== Cavia porcellus THOP1 Peptidase_M3 domain-containing protein [H0VW42] ==

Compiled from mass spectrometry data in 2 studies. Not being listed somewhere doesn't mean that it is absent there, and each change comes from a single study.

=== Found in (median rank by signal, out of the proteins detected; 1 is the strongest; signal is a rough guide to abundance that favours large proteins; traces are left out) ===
retina; rank 240 of 6600 (1 study)
choroid; rank 320 of 6700 (1 study)
sclera; rank 370 of 6100 (1 study)
cochlea; rank 560 of 1300 (1 study)